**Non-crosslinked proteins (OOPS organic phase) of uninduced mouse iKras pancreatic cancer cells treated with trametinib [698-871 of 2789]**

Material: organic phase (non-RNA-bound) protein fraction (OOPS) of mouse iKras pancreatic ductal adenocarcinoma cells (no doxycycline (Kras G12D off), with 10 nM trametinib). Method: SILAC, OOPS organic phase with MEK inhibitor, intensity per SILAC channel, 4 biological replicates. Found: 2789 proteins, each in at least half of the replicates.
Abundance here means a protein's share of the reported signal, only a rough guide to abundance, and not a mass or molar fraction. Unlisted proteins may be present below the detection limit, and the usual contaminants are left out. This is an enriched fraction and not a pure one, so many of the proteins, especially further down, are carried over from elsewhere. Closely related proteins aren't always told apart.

| Gene | Accession | Protein name | Amount (ppm) | Usual location |
| --- | --- | --- | --- | --- |
| Lmo7 | B7ZN52 | Lmo7 protein | 180 |  |
| Nmt1 | O70310 | Glycylpeptide N-tetradecanoyltransferase 1 | 180 | cytoplasm and cytosol |
| Rad23b | P54728 | UV excision repair protein RAD23 homolog B | 180 | nucleus and cytoplasm |
| Atp2a2 | O55143 | Sarcoplasmic/endoplasmic reticulum calcium ATPase 2 | 180 | endoplasmic reticulum and sarcoplasmic reticulum membrane |
| Tspan8 | Q8R3G9 | Tetraspanin-8 | 180 | cell membrane |
| Krt20 | Q9D312 | Keratin, type I cytoskeletal 20 | 180 |  |
| Fabp5 | Q05816 | Fatty acid-binding protein 5 | 180 | cytoplasm and nucleus |
| Uba2 | Q9Z1F9 | SUMO-activating enzyme subunit 2 | 180 | cytoplasm and nucleus |
| Crip1 | P63254 | Cysteine-rich protein 1 | 180 |  |
| Ppp1r12a | Q9DBR7 | Protein phosphatase 1 regulatory subunit 12A | 180 | cytoplasm and cytoskeleton |
| Snx2 | Q9CWK8 | Sorting nexin-2 | 180 | early endosome membrane and cell projection |
| Eif4e | P63073 | Eukaryotic translation initiation factor 4E | 180 | cytoplasm and p-body |
| Srm | Q64674 | Spermidine synthase | 180 |  |
| Acadvl | P50544 | Very long-chain specific acyl-CoA dehydrogenase, mitochondrial | 180 | mitochondrion |
| C1qbp | O35658 | Complement component 1 Q subcomponent-binding protein, mitochondrial | 180 | mitochondrion and nucleus |
| Akr1c13 | Q8VC28 | Aldo-keto reductase family 1 member C13 | 180 |  |
| Atxn10 | P28658 | Ataxin-10 | 180 | cytoplasm and perinuclear region |
| Snx5 | Q9D8U8 | Sorting nexin-5 | 180 | endosome and early endosome |
| Ilf2 | Q9CXY6 | Interleukin enhancer-binding factor 2 | 180 | nucleus and nucleolus |
| Gatm | Q9D964 | Glycine amidinotransferase, mitochondrial | 170 | mitochondrion |
| Clta | O08585 | Clathrin light chain A | 170 | cytoplasmic vesicle membrane and membrane |
| Acot9/Acot10 | Q9R0X4 | Acyl-coenzyme A thioesterase 9, mitochondrial | 170 | mitochondrion |
| Pfdn6 | Q03958 | Prefoldin subunit 6 | 170 |  |
| Prps1/Prps2 | Q9D7G0 | Ribose-phosphate pyrophosphokinase 1 | 170 |  |
| Fh | P97807 | Fumarate hydratase, mitochondrial | 170 | mitochondrion and cytoplasm |
| Ftl1 | P29391 | Ferritin light chain 1 | 170 | cytoplasm and cytoplasmic vesicle |
| Aldh9a1 | Q9JLJ2 | 4-trimethylaminobutyraldehyde dehydrogenase | 170 | cytoplasm and cytosol |
| Lta4h | P24527 | Leukotriene A-4 hydrolase | 170 | cytoplasm |
| Btf3 | Q64152 | Transcription factor BTF3 | 170 | cytoplasm and nucleus |
| Pak2 | Q8CIN4 | Serine/threonine-protein kinase PAK 2 | 170 | cytoplasm and nucleus |
| Cryz | P47199 | Quinone oxidoreductase | 170 | cytoplasm |
| Vwa5a | Q99KC8 | von Willebrand factor A domain-containing protein 5A | 170 |  |
| Hmgb3 | O54879 | High mobility group protein B3 | 170 | nucleus and chromosome |
| Acaca | Q5SWU9 | Acetyl-CoA carboxylase 1 | 170 | cytoplasm and cytosol |
| Abcf1 | Q6P542 | ATP-binding cassette sub-family F member 1 | 170 | cytoplasm and nucleus |
| Mapk1 | P63085 | Mitogen-activated protein kinase 1 | 170 | cytoplasm and cytoskeleton |
| Sf3a3 | Q9D554 | Splicing factor 3A subunit 3 | 170 | nucleus |
| Tes | P47226 | Testin | 170 | cytoplasm and cell junction |
| Cdh1 | P09803 | Cadherin-1 | 170 | cell junction and adherens junction |
| Gspt1 | Q8R050 | Eukaryotic peptide chain release factor GTP-binding subunit ERF3A | 170 |  |
| Khsrp | Q3U0V1 | Far upstream element-binding protein 2 | 170 | nucleus and cytoplasm |
| Dnm1l | Q8K1M6 | Dynamin-1-like protein | 170 | cytoplasm and cytosol |
| Pdcd6 | P12815 | Programmed cell death protein 6 | 170 | endoplasmic reticulum and cytoplasmic vesicle |
| Ak2 | Q9WTP6 | Adenylate kinase 2, mitochondrial | 160 | mitochondrion |
| Dnaja1 | P63037 | DnaJ homolog subfamily A member 1 | 160 | membrane and cytoplasm |
| Bpnt1 | Q9Z0S1 | 3'(2'),5'-bisphosphate nucleotidase 1 | 160 |  |
| Lpp | Q8BFW7 | Lipoma-preferred partner homolog | 160 | nucleus and cytoplasm |
| Pgls | Q9CQ60 | 6-phosphogluconolactonase | 160 | cytoplasm |
| Dazap1 | Q9JII5 | DAZ-associated protein 1 | 160 | cytoplasm and nucleus |
| Grn | P28798 | Progranulin | 160 | secreted and lysosome |
| Vnn1 | Q9Z0K8 | Pantetheinase | 160 | cell membrane |
| Rnf20 | Q5DTM8 | E3 ubiquitin-protein ligase BRE1A | 160 | nucleus |
| Rab5c | P35278 | Ras-related protein Rab-5C | 160 | cell membrane and early endosome membrane |
| Rsl1d1 | Q8BVY0 | Ribosomal L1 domain-containing protein 1 | 160 | nucleus and nucleolus |
| Sod2 | P09671 | Superoxide dismutase [Mn], mitochondrial | 160 | mitochondrion |
| Pdap1 | Q3UHX2 | 28 kDa heat- and acid-stable phosphoprotein | 160 |  |
| Ybx1 | P62960 | Y-box-binding protein 1 | 160 | cytoplasm and nucleus |
| Map4 | P27546 | Microtubule-associated protein 4 | 160 | cytoplasm and cytoskeleton |
| Sar1a | P36536 | Small COPII coat GTPase SAR1A | 160 | endoplasmic reticulum and Golgi |
| Csnk2a1 | Q60737 | Casein kinase II subunit alpha | 160 | nucleus |
| Kpna2 | P52293 | Importin subunit alpha-1 | 150 | cytoplasm and nucleus |
| Strap | Q9Z1Z2 | Serine-threonine kinase receptor-associated protein | 150 | cytoplasm and nucleus |
| Mfge8 | P21956 | Lactadherin | 150 | membrane and secreted |
| Upf1 | Q9EPU0 | Regulator of nonsense transcripts 1 | 150 | cytoplasm and p-body |
| Acsl3 | Q9CZW4 | Fatty acid CoA ligase Acsl3 | 150 | mitochondrion and peroxisome |
| Sh3gl1 | Q62419 | Endophilin-A2 | 150 | cytoplasm and early endosome membrane |
| Aldh3a2 | P47740 | Aldehyde dehydrogenase family 3 member A2 | 150 | membrane and microsome membrane |
| Psmd13 | Q9WVJ2 | 26S proteasome non-ATPase regulatory subunit 13 | 150 |  |
| Cab39 | Q06138 | Calcium-binding protein 39 | 150 | cytoplasm |
| Dbnl | Q62418 | Drebrin-like protein | 150 | cytoplasm and cytoskeleton |
| Ube2i | P63280 | SUMO-conjugating enzyme UBC9 | 150 | nucleus and cytoplasm |
| Cyfip1/Cyfip2 | Q7TMB8 | Cytoplasmic FMR1-interacting protein 1 | 150 | cytoplasm and perinuclear region |
| Por | P37040 | NADPH--cytochrome P450 reductase | 150 | endoplasmic reticulum |
| Tjp1 | P39447 | Tight junction protein 1 | 150 | cell membrane and cell junction |
| Glrx3 | Q9CQM9 | Glutaredoxin-3 | 150 | cytoplasm and cytosol |
| Pabpc4 | Q91YZ8 | Polyadenylate-binding protein | 150 |  |
| Trap1 | Q9CQN1 | Heat shock protein 75 kDa, mitochondrial | 150 | mitochondrion |
| Sugt1 | Q9CX34 | Protein SGT1 homolog | 150 | cytoplasm and nucleus |
| Glo1 | Q9CPU0 | Lactoylglutathione lyase | 150 |  |
| Ppp1cb | P62141 | Serine/threonine-protein phosphatase PP1-beta catalytic subunit | 150 | cytoplasm and nucleus |
| Serpinb9 | O08797 | Leukocyte elastase inhibitor | 150 |  |
| Cast | P51125 | Calpastatin | 150 |  |
| Tpr | F6ZDS4 | Nucleoprotein TPR | 150 | nucleus and nuclear pore complex |
| Eif5 | P59325 | Eukaryotic translation initiation factor 5 | 150 | cytoplasm |
| Snx3 | O70492 | Sorting nexin-3 | 150 | early endosome and cytoplasmic vesicle |
| Slc3a2 | P10852 | Amino acid transporter heavy chain SLC3A2 | 150 | apical cell membrane and cell membrane |
| Rpl39 | P62892 | Large ribosomal subunit protein eL39 | 150 | cytoplasm |
| Pgrmc1 | O55022 | Membrane-associated progesterone receptor component 1 | 150 | microsome membrane and endoplasmic reticulum |
| Tubb6 | Q922F4 | Tubulin beta-6 chain | 150 | cytoplasm and cytoskeleton |
| Padi2 | Q08642 | Protein-arginine deiminase type-2 | 140 | cytoplasm |
| Psmb2 | Q9R1P3 | Proteasome subunit beta type-2 | 140 | cytoplasm and nucleus |
| Ufm1 | P61961 | Ubiquitin-fold modifier 1 | 140 | nucleus and cytoplasm |
| Vps4b | P46467 | Vacuolar protein sorting-associated protein 4B | 140 | late endosome membrane |
| Rps26 | P62855 | Small ribosomal subunit protein eS26 | 140 | cytoplasm and cytosol |
| Zyx | Q62523 | Zyxin | 140 | cytoplasm and cytoskeleton |
| Xrn2 | Q9DBR1 | 5'-3' exoribonuclease 2 | 140 | nucleus and nucleolus |
| Cars1 | Q9ER72 | Cysteine--tRNA ligase, cytoplasmic | 140 | cytoplasm |
| Pacsin2 | Q9WVE8 | Protein kinase C and casein kinase substrate in neurons protein 2 | 140 | cytoplasm and cytoskeleton |
| Sh3bgrl | Q9JJU8 | Adapter Sh3bgrl | 140 | cytoplasm and cytosol |
| Copz1 | P61924 | Coatomer subunit zeta-1 | 140 | cytoplasm and Golgi |
| Erp29 | P57759 | Endoplasmic reticulum resident protein 29 | 140 | endoplasmic reticulum and melanosome |
| Psme2 | P97372 | Proteasome activator complex subunit 2 | 140 |  |
| Pafah1b1 | P63005 | Platelet-activating factor acetylhydrolase IB subunit beta | 140 | cytoplasm and cytoskeleton |
| Smarcc1 | P97496 | SWI/SNF complex subunit SMARCC1 | 140 | nucleus and cytoplasm |
| Smarca5 | Q91ZW3 | SWI/SNF-related matrix-associated actin-dependent regulator of chromatin subfamily A member 5 | 140 | nucleus and chromosome |
| Itga2 | Q62469 | Integrin alpha-2 | 140 | membrane |
| Camk2d | Q6PHZ2 | Calcium/calmodulin-dependent protein kinase type II subunit delta | 140 | cell membrane and sarcolemma |
| Ubqln1 | Q8R317 | Ubiquilin-1 | 140 | nucleus and cytoplasm |
| Hmga1 | P17095 | High mobility group protein HMG-I/HMG-Y | 140 | nucleus and chromosome |
| Aimp2 | Q8R010 | Aminoacyl tRNA synthase complex-interacting multifunctional protein 2 | 140 | cytoplasm and cytosol |
| Rpl22l1 | Q9D7S7 | Ribosomal protein eL22-like 1 | 140 |  |
| Srsf7 | Q8BL97 | Serine/arginine-rich splicing factor 7 | 140 | nucleus and cytoplasm |
| Rab1b | Q9D1G1 | Ras-related protein Rab-1B | 140 | cytoplasm and membrane |
| Hnrnpul2 | Q00PI9 | Heterogeneous nuclear ribonucleoprotein U-like protein 2 | 140 | nucleus |
| Sf3b2 | Q3UJB0 | Splicing factor 3B subunit 2 | 140 | nucleus |
| Nsun2 | Q1HFZ0 | RNA cytosine C(5)-methyltransferase NSUN2 | 140 | nucleus and nucleolus |
| Sdhb | Q9CQA3 | Succinate dehydrogenase [ubiquinone] iron-sulfur subunit, mitochondrial | 140 | mitochondrion |
| Pcbd1 | P61458 | Pterin-4-alpha-carbinolamine dehydratase | 130 | cytoplasm and nucleus |
| Uqcrfs1 | Q9CR68 | Cytochrome b-c1 complex subunit Rieske, mitochondrial | 130 | mitochondrion |
| Api5 | O35841 | Apoptosis inhibitor 5 | 130 | nucleus and cytoplasm |
| Rpl35a | O55142 | Large ribosomal subunit protein eL33 | 130 | cytoplasm |
| Lgals9 | O08573 | Galectin-9 | 130 | cytoplasm and nucleus |
| Cdv3 | Q4VAA2 | Protein CDV3 | 130 | cytoplasm |
| Efhd2 | Q9D8Y0 | EF-hand domain-containing protein D2 | 130 | membrane raft |
| Gclm | O09172 | Glutamate--cysteine ligase regulatory subunit | 130 |  |
| Rpl28 | P41105 | Large ribosomal subunit protein eL28 | 130 | cytoplasm |
| Ubqln2 | Q9QZM0 | Ubiquilin-2 | 130 | cytoplasm and nucleus |
| Arhgap1 | Q5FWK3 | Rho GTPase-activating protein 1 | 130 | cytoplasm |
| Fis1 | Q9CQ92 | Mitochondrial fission 1 protein | 130 | mitochondrion and peroxisome |
| Psmd8 | Q9CX56 | 26S proteasome non-ATPase regulatory subunit 8 | 130 |  |
| Ewsr1 | Q61545 | RNA-binding protein EWS | 130 | nucleus and cytoplasm |
| Colgalt1 | Q8K297 | Procollagen galactosyltransferase 1 | 130 | endoplasmic reticulum |
| Mcm6 | P97311 | DNA replication licensing factor MCM6 | 130 | nucleus and chromosome |
| Sf3a1 | Q8K4Z5 | Splicing factor 3A subunit 1 | 130 | nucleus |
| Cpne3 | Q8BT60 | Copine-3 | 130 | nucleus and cytoplasm |
| Sfxn1 | Q99JR1 | Sideroflexin-1 | 130 | mitochondrion |
| Rsu1 | Q9D031 | Ras suppressor protein 1 | 130 |  |
| Misp | Q9D279 | Mitotic interactor and substrate of PLK1 | 130 | cell junction and focal adhesion |
| Dcps | Q9DAR7 | m7GpppX diphosphatase | 130 | cytoplasm and nucleus |
| Acp1 | Q9D358 | Low molecular weight phosphotyrosine protein phosphatase | 130 | cytoplasm |
| Ephx2 | P34914 | Bifunctional epoxide hydrolase 2 | 130 | cytoplasm and peroxisome |
| Farsa | Q8C0C7 | Phenylalanine--tRNA ligase alpha subunit | 130 | cytoplasm |
| Cops2 | P61202 | COP9 signalosome complex subunit 2 | 130 | cytoplasm and nucleus |
| Rrbp1 | Q99PL5 | Ribosome-binding protein 1 | 130 | endoplasmic reticulum |
| Ptrh2 | Q8R2Y8 | Peptidyl-tRNA hydrolase 2, mitochondrial | 130 | mitochondrion |
| Sfxn3 | Q91V61 | Sideroflexin-3 | 130 | mitochondrion |
| Ddt | O35215 | D-dopachrome decarboxylase | 130 | cytoplasm |
| Serpinb9b | Q9DAV6 | R86 | 130 |  |
| Epb41l2 | O70318 | Band 4.1-like protein 2 | 130 | cytoplasm and cytoskeleton |
| Clic4 | Q9QYB1 | Chloride intracellular channel protein 4 | 130 | cytoplasm and cytoskeleton |
| Dock11 | A2AF47 | Dedicator of cytokinesis protein 11 | 130 |  |
| Snrpb/Snrpn | P27048 | Small nuclear ribonucleoprotein-associated protein B | 120 | cytoplasm and cytosol |
| Dpy30 | Q99LT0 | Protein dpy-30 homolog | 120 | nucleus and Golgi |
| Gfus | P23591 | GDP-L-fucose synthase | 120 |  |
| Nop2 | Q922K7 | 28S rRNA (cytosine-C(5))-methyltransferase | 120 | nucleus and nucleolus |
| Decr1 | Q9CQ62 | 2,4-dienoyl-CoA reductase [(3E)-enoyl-CoA-producing], mitochondrial | 120 | mitochondrion |
| Cfl2 | P45591 | Cofilin-2 | 120 | nucleus and cytoplasm |
| Fkbp1a | P26883 | Peptidyl-prolyl cis-trans isomerase FKBP1A | 120 | cytoplasm and cytosol |
| Pck2 | Q8BH04 | Phosphoenolpyruvate carboxykinase [GTP], mitochondrial | 120 | mitochondrion |
| Sucla2 | Q9Z2I9 | Succinate--CoA ligase [ADP-forming] subunit beta, mitochondrial | 120 | mitochondrion |
| Rps15 | P62843 | Small ribosomal subunit protein uS19 | 120 | cytoplasm |
| Irgm1 | Q60766 | Immunity-related GTPase family M protein 1 | 120 | Golgi and cell membrane |
| Nudc | O35685 | Nuclear migration protein nudC | 120 | cytoplasm and cytoskeleton |
| Osbpl3 | Q9DBS9 | Oxysterol-binding protein-related protein 3 | 120 | endoplasmic reticulum and cytoplasm |
| Ndufa9 | Q9DC69 | NADH dehydrogenase [ubiquinone] 1 alpha subcomplex subunit 9, mitochondrial | 120 | mitochondrion |
| Psmb5 | O55234 | Proteasome subunit beta type-5 | 120 | cytoplasm and nucleus |
| Glul | P15105 | Glutamine synthetase | 120 | cytoplasm and cytosol |
| Rpl31 | P62900 | Large ribosomal subunit protein eL31 | 120 | cytoplasm |
| Psme1 | P97371 | Proteasome activator complex subunit 1 | 120 |  |
| Pura | P42669 | Transcriptional activator protein Pur-alpha | 120 | nucleus |
| Thop1 | Q8C1A5 | Thimet oligopeptidase | 120 | cytoplasm |
| Cyb5b | Q9CQX2 | Cytochrome b5 type B | 120 | mitochondrion |
| Uqcrb | Q9D855 | Cytochrome b-c1 complex subunit 7 | 120 | mitochondrion |
| Oxct1 | Q9D0K2 | Succinyl-CoA:3-ketoacid coenzyme A transferase 1, mitochondrial | 120 | mitochondrion |